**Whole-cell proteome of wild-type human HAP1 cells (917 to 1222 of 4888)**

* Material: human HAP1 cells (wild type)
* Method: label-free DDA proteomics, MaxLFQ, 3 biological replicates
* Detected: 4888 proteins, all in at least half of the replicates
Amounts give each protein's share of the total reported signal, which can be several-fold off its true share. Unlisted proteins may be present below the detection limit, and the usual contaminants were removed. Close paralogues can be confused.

| rank | symbol | accession | share (%) | detected in |
| --- | --- | --- | --- | --- |
| 917 | PRPS2 | P11908 | 0.017 | 3/3 |
| 918 | SLC7A5 | Q01650 | 0.017 | 3/3 |
| 919 | SNRPB2 | P08579 | 0.017 | 3/3 |
| 920 | PPME1 | Q9Y570 | 0.017 | 3/3 |
| 921 | SF3A2 | Q15428 | 0.017 | 3/3 |
| 922 | ACAA2 | P42765 | 0.017 | 3/3 |
| 923 | ECH1 | Q13011 | 0.017 | 3/3 |
| 924 | RBM25 | P49756 | 0.017 | 3/3 |
| 925 | ARPC2 | O15144 | 0.017 | 3/3 |
| 926 | CRKL | P46109 | 0.017 | 3/3 |
| 927 | PRMT5 | O14744 | 0.017 | 3/3 |
| 928 | SNX2 | O60749 | 0.017 | 3/3 |
| 929 | PSMC5 | P62195 | 0.017 | 3/3 |
| 930 | NAA10 | P41227 | 0.017 | 3/3 |
| 931 | APRT | P07741 | 0.017 | 3/3 |
| 932 | TIPRL | O75663 | 0.017 | 3/3 |
| 933 | AP2M1 | Q96CW1 | 0.017 | 3/3 |
| 934 | ACAT2 | Q9BWD1 | 0.017 | 3/3 |
| 935 | PELP1 | Q8IZL8 | 0.017 | 3/3 |
| 936 | SPATA7 | Q9P0W8 | 0.017 | 3/3 |
| 937 | HDLBP | Q00341 | 0.017 | 3/3 |
| 938 | LSM14A | Q8ND56 | 0.017 | 3/3 |
| 939 | PRKDC | P78527 | 0.017 | 3/3 |
| 940 | NUMA1 | Q14980 | 0.017 | 3/3 |
| 941 | UBE2M | P61081 | 0.016 | 3/3 |
| 942 | SEC13 | P55735 | 0.016 | 3/3 |
| 943 | PPP2R2A | P63151 | 0.016 | 3/3 |
| 944 | IPO4 | Q8TEX9 | 0.016 | 3/3 |
| 945 | PSMD12 | O00232 | 0.016 | 3/3 |
| 946 | RFC5 | P40937 | 0.016 | 3/3 |
| 947 | NOS1AP | O75052 | 0.016 | 2/3 |
| 948 | SON | P18583 | 0.016 | 3/3 |
| 949 | QARS1 | P47897 | 0.016 | 3/3 |
| 950 | SRSF5 | Q13243 | 0.016 | 3/3 |
| 951 | SH3GL1 | Q99961 | 0.016 | 3/3 |
| 952 | CAPN1 | P07384 | 0.016 | 3/3 |
| 953 | ECPAS | Q5VYK3 | 0.016 | 3/3 |
| 954 | OXCT1 | P55809 | 0.016 | 3/3 |
| 955 | CNPY2 | Q9Y2B0 | 0.016 | 3/3 |
| 956 | DIABLO | Q9NR28 | 0.016 | 3/3 |
| 957 | TTLL12 | Q14166 | 0.016 | 3/3 |
| 958 | HMGCS1 | Q01581 | 0.016 | 3/3 |
| 959 | RAB5C | P51148 | 0.016 | 3/3 |
| 960 | RANBP3 | Q9H6Z4 | 0.016 | 3/3 |
| 961 | USO1 | O60763 | 0.016 | 3/3 |
| 962 | VPS29 | Q9UBQ0 | 0.016 | 3/3 |
| 963 | NQO1 | P15559 | 0.016 | 3/3 |
| 964 | PREP | P48147 | 0.016 | 3/3 |
| 965 | CDC42 | P60953 | 0.016 | 3/3 |
| 966 | MEPCE | Q7L2J0 | 0.016 | 3/3 |
| 967 | CFL2 | Q9Y281 | 0.016 | 3/3 |
| 968 | DYNLRB1 | Q9NP97 | 0.016 | 3/3 |
| 969 | MRTO4 | Q9UKD2 | 0.016 | 3/3 |
| 970 | MIPEP | Q99797 | 0.016 | 3/3 |
| 971 | CARM1 | Q86X55 | 0.016 | 3/3 |
| 972 | MGST1 | P10620 | 0.016 | 3/3 |
| 973 | UBAP2L | Q14157 | 0.016 | 3/3 |
| 974 | WDR77 | Q9BQA1 | 0.016 | 3/3 |
| 975 | CAPNS1 | P04632 | 0.016 | 3/3 |
| 976 | PDE5A | O76074 | 0.016 | 3/3 |
| 977 | SCYL1 | Q96KG9 | 0.016 | 3/3 |
| 978 | ENAH | Q8N8S7 | 0.016 | 3/3 |
| 979 | BRIX1 | Q8TDN6 | 0.015 | 3/3 |
| 980 | SEC23A | Q15436 | 0.015 | 3/3 |
| 981 | SEC31A | O94979 | 0.015 | 3/3 |
| 982 | ARMT1 | Q9H993 | 0.015 | 3/3 |
| 983 | VPS26A | O75436 | 0.015 | 3/3 |
| 984 | ALDH9A1 | P49189 | 0.015 | 3/3 |
| 985 | SH3BGRL3 | Q9H299 | 0.015 | 3/3 |
| 986 | PSMC6 | P62333 | 0.015 | 3/3 |
| 987 | EFHD2 | Q96C19 | 0.015 | 3/3 |
| 988 | AP2A2 | O94973 | 0.015 | 3/3 |
| 989 | RAD50 | Q92878 | 0.015 | 3/3 |
| 990 | NUP107 | P57740 | 0.015 | 3/3 |
| 991 | PPAT | Q06203 | 0.015 | 3/3 |
| 992 | MSH2 | P43246 | 0.015 | 3/3 |
| 993 | HARS1 | P12081 | 0.015 | 3/3 |
| 994 | SYAP1 | Q96A49 | 0.015 | 3/3 |
| 995 | AFG1L | Q8WV93 | 0.015 | 3/3 |
| 996 | CCDC124 | Q96CT7 | 0.015 | 3/3 |
| 997 | DCXR | Q7Z4W1 | 0.015 | 3/3 |
| 998 | IQGAP1 | P46940 | 0.015 | 3/3 |
| 999 | MOV10 | Q9HCE1 | 0.015 | 3/3 |
| 1000 | BCAP31 | P51572 | 0.015 | 3/3 |
| 1001 | SERPINB6 | P35237 | 0.015 | 3/3 |
| 1002 | PHF5A | Q7RTV0 | 0.015 | 3/3 |
| 1003 | HNF4A | P41235 | 0.015 | 2/3 |
| 1004 | NSFL1C | Q9UNZ2 | 0.015 | 3/3 |
| 1005 | SMC4 | Q9NTJ3 | 0.015 | 3/3 |
| 1006 | GCN1 | Q92616 | 0.015 | 3/3 |
| 1007 | SLC25A3 | Q00325 | 0.015 | 3/3 |
| 1008 | METAP1 | P53582 | 0.015 | 3/3 |
| 1009 | PSMG1 | O95456 | 0.015 | 3/3 |
| 1010 | HMGN1 | P05114 | 0.015 | 3/3 |
| 1011 | TNPO3 | Q9Y5L0 | 0.015 | 3/3 |
| 1012 | VDAC2 | P45880 | 0.015 | 3/3 |
| 1013 | INTS3 | Q68E01 | 0.015 | 3/3 |
| 1014 | NUP205 | Q92621 | 0.015 | 3/3 |
| 1015 | HECTD1 | Q9ULT8 | 0.015 | 3/3 |
| 1016 | CHD3 | Q12873 | 0.015 | 3/3 |
| 1017 | SRPK1 | Q96SB4 | 0.015 | 3/3 |
| 1018 | TACC3 | Q9Y6A5 | 0.015 | 3/3 |
| 1019 | PAFAH1B3 | Q15102 | 0.015 | 3/3 |
| 1020 | PGM3 | O95394 | 0.015 | 3/3 |
| 1021 | CDC5L | Q99459 | 0.015 | 3/3 |
| 1022 | GET3 | O43681 | 0.015 | 3/3 |
| 1023 | PFN2 | P35080 | 0.015 | 3/3 |
| 1024 | MYBBP1A | Q9BQG0 | 0.015 | 3/3 |
| 1025 | RAP1A | P62834 | 0.015 | 3/3 |
| 1026 | GLRX5 | Q86SX6 | 0.015 | 3/3 |
| 1027 | VDAC1 | P21796 | 0.015 | 3/3 |
| 1028 | RAB1A | P62820 | 0.015 | 3/3 |
| 1029 | PSMD9 | O00233 | 0.015 | 3/3 |
| 1030 | PYGB | P11216 | 0.015 | 3/3 |
| 1031 | LASP1 | Q14847 | 0.015 | 3/3 |
| 1032 | PCK2 | Q16822 | 0.015 | 3/3 |
| 1033 | GATD3B | A0A0B4J2D5 | 0.015 | 3/3 |
| 1034 | DLAT | P10515 | 0.015 | 3/3 |
| 1035 | PDLIM1 | O00151 | 0.015 | 3/3 |
| 1036 | COPS5 | Q92905 | 0.015 | 3/3 |
| 1037 | RB1 | P06400 | 0.015 | 3/3 |
| 1038 | DTD1 | Q8TEA8 | 0.014 | 3/3 |
| 1039 | USP5 | P45974 | 0.014 | 3/3 |
| 1040 | ACAD11 | Q709F0 | 0.014 | 2/3 |
| 1041 | WDR18 | Q9BV38 | 0.014 | 3/3 |
| 1042 | ANXA7 | P20073 | 0.014 | 3/3 |
| 1043 | HCFC1 | P51610 | 0.014 | 3/3 |
| 1044 | SMG1 | Q96Q15 | 0.014 | 3/3 |
| 1045 | RNPEP | Q9H4A4 | 0.014 | 3/3 |
| 1046 | CNP | P09543 | 0.014 | 3/3 |
| 1047 | CORO1C | Q9ULV4 | 0.014 | 3/3 |
| 1048 | LUC7L3 | O95232 | 0.014 | 3/3 |
| 1049 | CAST | P20810 | 0.014 | 3/3 |
| 1050 | GNAI2 | P04899 | 0.014 | 3/3 |
| 1051 | DDX46 | Q7L014 | 0.014 | 3/3 |
| 1052 | OXSR1 | O95747 | 0.014 | 3/3 |
| 1053 | MSI1 | O43347 | 0.014 | 3/3 |
| 1054 | CSRP2 | Q16527 | 0.014 | 3/3 |
| 1055 | AP1G1 | O43747 | 0.014 | 3/3 |
| 1056 | CCAR2 | Q8N163 | 0.014 | 3/3 |
| 1057 | AP1B1 | Q10567 | 0.014 | 3/3 |
| 1058 | PEG10 | Q86TG7 | 0.014 | 3/3 |
| 1059 | SNRPC | P09234 | 0.014 | 3/3 |
| 1060 | ARF5 | P84085 | 0.014 | 3/3 |
| 1061 | BAG2 | O95816 | 0.014 | 3/3 |
| 1062 | PRKAR2A | P13861 | 0.014 | 3/3 |
| 1063 | UQCRH | P07919 | 0.014 | 3/3 |
| 1064 | PPP1CB | P62140 | 0.014 | 3/3 |
| 1065 | PLEKHG1 | Q9ULL1 | 0.014 | 3/3 |
| 1066 | COX5A | P20674 | 0.014 | 3/3 |
| 1067 | SRP72 | O76094 | 0.014 | 3/3 |
| 1068 | RTCB | Q9Y3I0 | 0.014 | 3/3 |
| 1069 | ADAR | P55265 | 0.014 | 3/3 |
| 1070 | OGDH | Q02218 | 0.014 | 3/3 |
| 1071 | ADRM1 | Q16186 | 0.014 | 3/3 |
| 1072 | ARHGAP17 | Q68EM7 | 0.014 | 3/3 |
| 1073 | BRD4 | O60885 | 0.014 | 3/3 |
| 1074 | NSD1 | Q96L73 | 0.014 | 2/3 |
| 1075 | GGCT | O75223 | 0.014 | 3/3 |
| 1076 | CHCHD3 | Q9NX63 | 0.014 | 3/3 |
| 1077 | CSTF2 | P33240 | 0.014 | 3/3 |
| 1078 | KIF20B | Q96Q89 | 0.014 | 3/3 |
| 1079 | HK1 | P19367 | 0.014 | 3/3 |
| 1080 | ZC3H15 | Q8WU90 | 0.014 | 3/3 |
| 1081 | RBM12B | Q8IXT5 | 0.014 | 3/3 |
| 1082 | SPART | Q8N0X7 | 0.014 | 3/3 |
| 1083 | OAT | P04181 | 0.014 | 3/3 |
| 1084 | COPS4 | Q9BT78 | 0.014 | 3/3 |
| 1085 | ALDH7A1 | P49419 | 0.014 | 3/3 |
| 1086 | DNAJC7 | Q99615 | 0.014 | 3/3 |
| 1087 | DFFA | O00273 | 0.014 | 3/3 |
| 1088 | SNRNP40 | Q96DI7 | 0.014 | 3/3 |
| 1089 | USP9X | Q93008 | 0.014 | 3/3 |
| 1090 | PGRMC1 | O00264 | 0.014 | 3/3 |
| 1091 | YLPM1 | P49750 | 0.014 | 3/3 |
| 1092 | GYG1 | P46976 | 0.014 | 3/3 |
| 1093 | CLUH | O75153 | 0.014 | 3/3 |
| 1094 | RRM2 | P31350 | 0.014 | 3/3 |
| 1095 | CAB39 | Q9Y376 | 0.014 | 3/3 |
| 1096 | NUP62 | P37198 | 0.014 | 3/3 |
| 1097 | STK26 | Q9P289 | 0.014 | 3/3 |
| 1098 | SUPT5H | O00267 | 0.014 | 3/3 |
| 1099 | ME2 | P23368 | 0.013 | 3/3 |
| 1100 | TRA2A | Q13595 | 0.013 | 3/3 |
| 1101 | CDK11B | P21127 | 0.013 | 3/3 |
| 1102 | UBE2E3 | Q969T4 | 0.013 | 3/3 |
| 1103 | PDCD11 | Q14690 | 0.013 | 3/3 |
| 1104 | DNAJC8 | O75937 | 0.013 | 3/3 |
| 1105 | SKIC8 | Q9GZS3 | 0.013 | 3/3 |
| 1106 | SUCLG2 | Q96I99 | 0.013 | 3/3 |
| 1107 | EIF2B1 | Q14232 | 0.013 | 3/3 |
| 1108 | FKBP10 | Q96AY3 | 0.013 | 3/3 |
| 1109 | NCBP1 | Q09161 | 0.013 | 3/3 |
| 1110 | ATP6V1E1 | P36543 | 0.013 | 3/3 |
| 1111 | H1-3 | P16402 | 0.013 | 3/3 |
| 1112 | NCAPH | Q15003 | 0.013 | 3/3 |
| 1113 | RTN3 | O95197 | 0.013 | 3/3 |
| 1114 | SLC1A5 | Q15758 | 0.013 | 3/3 |
| 1115 | RBBP5 | Q15291 | 0.013 | 3/3 |
| 1116 | RAB2A | P61019 | 0.013 | 3/3 |
| 1117 | GRB2 | P62993 | 0.013 | 3/3 |
| 1118 | PPID | Q08752 | 0.013 | 3/3 |
| 1119 | GSS | P48637 | 0.013 | 3/3 |
| 1120 | VTA1 | Q9NP79 | 0.013 | 3/3 |
| 1121 | TRAPPC3 | O43617 | 0.013 | 3/3 |
| 1122 | EDC4 | Q6P2E9 | 0.013 | 3/3 |
| 1123 | PFDN4 | Q9NQP4 | 0.013 | 3/3 |
| 1124 | UGP2 | Q16851 | 0.013 | 3/3 |
| 1125 | AIFM1 | O95831 | 0.013 | 3/3 |
| 1126 | RFC3 | P40938 | 0.013 | 3/3 |
| 1127 | ACTL6A | O96019 | 0.013 | 3/3 |
| 1128 | MTA2 | O94776 | 0.013 | 3/3 |
| 1129 | ACACA | Q13085 | 0.013 | 3/3 |
| 1130 | ERP44 | Q9BS26 | 0.013 | 3/3 |
| 1131 | NPM3 | O75607 | 0.013 | 3/3 |
| 1132 | AP3B1 | O00203 | 0.013 | 3/3 |
| 1133 | NCAPD2 | Q15021 | 0.013 | 3/3 |
| 1134 | DRG1 | Q9Y295 | 0.013 | 3/3 |
| 1135 | YTHDF3 | Q7Z739 | 0.013 | 3/3 |
| 1136 | ARPC5 | O15511 | 0.013 | 3/3 |
| 1137 | IDI1 | Q13907 | 0.013 | 3/3 |
| 1138 | RBM12 | Q9NTZ6 | 0.013 | 3/3 |
| 1139 | CHERP | Q8IWX8 | 0.013 | 3/3 |
| 1140 | GORASP2 | Q9H8Y8 | 0.013 | 3/3 |
| 1141 | WDR12 | Q9GZL7 | 0.013 | 3/3 |
| 1142 | IDH2 | P48735 | 0.013 | 3/3 |
| 1143 | SRP68 | Q9UHB9 | 0.013 | 3/3 |
| 1144 | ADD1 | P35611 | 0.013 | 3/3 |
| 1145 | SNX3 | O60493 | 0.013 | 3/3 |
| 1146 | POLA1 | P09884 | 0.013 | 3/3 |
| 1147 | HDAC1 | Q13547 | 0.013 | 3/3 |
| 1148 | PES1 | O00541 | 0.013 | 3/3 |
| 1149 | SEPTIN6 | Q14141 | 0.013 | 3/3 |
| 1150 | DCTN1 | Q14203 | 0.013 | 3/3 |
| 1151 | CLINT1 | Q14677 | 0.013 | 3/3 |
| 1152 | CYFIP1 | Q7L576 | 0.013 | 3/3 |
| 1153 | NDUFS3 | O75489 | 0.013 | 3/3 |
| 1154 | PCM1 | Q15154 | 0.013 | 3/3 |
| 1155 | CTSB | P07858 | 0.013 | 3/3 |
| 1156 | PSMD14 | O00487 | 0.013 | 3/3 |
| 1157 | CLEC16A | Q2KHT3 | 0.013 | 3/3 |
| 1158 | SMC2 | O95347 | 0.013 | 3/3 |
| 1159 | KLC1 | Q07866 | 0.013 | 3/3 |
| 1160 | NANS | Q9NR45 | 0.013 | 3/3 |
| 1161 | CRMP1 | Q14194 | 0.013 | 3/3 |
| 1162 | CCAR1 | Q8IX12 | 0.013 | 3/3 |
| 1163 | KIF11 | P52732 | 0.013 | 3/3 |
| 1164 | NHP2 | Q9NX24 | 0.013 | 3/3 |
| 1165 | CSK | P41240 | 0.013 | 3/3 |
| 1166 | ARGLU1 | Q9NWB6 | 0.013 | 3/3 |
| 1167 | CPSF3 | Q9UKF6 | 0.013 | 3/3 |
| 1168 | TCERG1 | O14776 | 0.013 | 3/3 |
| 1169 | M6PR | P20645 | 0.013 | 3/3 |
| 1170 | CUL4B | Q13620 | 0.013 | 3/3 |
| 1171 | TIMM8B | Q9Y5J9 | 0.013 | 3/3 |
| 1172 | HUWE1 | Q7Z6Z7 | 0.013 | 3/3 |
| 1173 | NAE1 | Q13564 | 0.013 | 3/3 |
| 1174 | CD99 | P14209 | 0.013 | 3/3 |
| 1175 | ENOPH1 | Q9UHY7 | 0.013 | 3/3 |
| 1176 | PITRM1 | Q5JRX3 | 0.013 | 3/3 |
| 1177 | HSD17B4 | P51659 | 0.012 | 3/3 |
| 1178 | TIAL1 | Q01085 | 0.012 | 3/3 |
| 1179 | PRPF6 | O94906 | 0.012 | 3/3 |
| 1180 | PLOD3 | O60568 | 0.012 | 3/3 |
| 1181 | SORD | Q00796 | 0.012 | 3/3 |
| 1182 | MTREX | P42285 | 0.012 | 3/3 |
| 1183 | ARPC1A | Q92747 | 0.012 | 3/3 |
| 1184 | RPP38 | P78345 | 0.012 | 3/3 |
| 1185 | KIF5B | P33176 | 0.012 | 3/3 |
| 1186 | EPB41L3 | Q9Y2J2 | 0.012 | 3/3 |
| 1187 | PMPCB | O75439 | 0.012 | 3/3 |
| 1188 | LAMTOR5 | O43504 | 0.012 | 3/3 |
| 1189 | TOMM20 | Q15388 | 0.012 | 3/3 |
| 1190 | SAR1B | Q9Y6B6 | 0.012 | 3/3 |
| 1191 | IPO9 | Q96P70 | 0.012 | 3/3 |
| 1192 | PPP4C | P60510 | 0.012 | 3/3 |
| 1193 | U2SURP | O15042 | 0.012 | 3/3 |
| 1194 | CARS1 | P49589 | 0.012 | 3/3 |
| 1195 | P4HA1 | P13674 | 0.012 | 3/3 |
| 1196 | UGDH | O60701 | 0.012 | 3/3 |
| 1197 | COPS6 | Q7L5N1 | 0.012 | 3/3 |
| 1198 | LARS1 | Q9P2J5 | 0.012 | 3/3 |
| 1199 | SKA3 | Q8IX90 | 0.012 | 3/3 |
| 1200 | KDM1A | O60341 | 0.012 | 3/3 |
| 1201 | PHF6 | Q8IWS0 | 0.012 | 3/3 |
| 1202 | RBM10 | P98175 | 0.012 | 3/3 |
| 1203 | RRP12 | Q5JTH9 | 0.012 | 3/3 |
| 1204 | GBA1 | P04062 | 0.012 | 3/3 |
| 1205 | NOP58 | Q9Y2X3 | 0.012 | 3/3 |
| 1206 | ADK | P55263 | 0.012 | 3/3 |
| 1207 | FKBP2 | P26885 | 0.012 | 3/3 |
| 1208 | AFDN | P55196 | 0.012 | 3/3 |
| 1209 | PRKCI | P41743 | 0.012 | 3/3 |
| 1210 | PCNT | O95613 | 0.012 | 2/3 |
| 1211 | NIPSNAP2 | O75323 | 0.012 | 3/3 |
| 1212 | ISOC1 | Q96CN7 | 0.012 | 3/3 |
| 1213 | NUDCD2 | Q8WVJ2 | 0.012 | 3/3 |
| 1214 | NAXE | Q8NCW5 | 0.012 | 3/3 |
| 1215 | LONP1 | P36776 | 0.012 | 3/3 |
| 1216 | PDCL3 | Q9H2J4 | 0.012 | 3/3 |
| 1217 | RAB6A | P20340 | 0.012 | 3/3 |
| 1218 | EPB41L2 | O43491 | 0.012 | 3/3 |
| 1219 | DECR1 | Q16698 | 0.012 | 3/3 |
| 1220 | PLP2 | Q04941 | 0.012 | 2/3 |
| 1221 | UVRAG | Q9P2Y5 | 0.012 | 2/3 |
| 1222 | ATP1A1 | P05023 | 0.012 | 3/3 |